pentraxin-related protein PTX3 precursor (NP_001231712.1), Sus scrofa

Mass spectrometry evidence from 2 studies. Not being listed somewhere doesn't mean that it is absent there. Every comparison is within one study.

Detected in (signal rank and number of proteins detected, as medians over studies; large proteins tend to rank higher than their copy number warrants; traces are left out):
* mandibular alveolar bone	rank 240 of 400 (1 study)
* maxillary alveolar bone	rank 260 of 430 (1 study)

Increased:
* DMD exon 52 deletion vs wild type, younger than 1 week — skeletal muscle of domestic pigs — quantified only in DMD <1 week (n=4)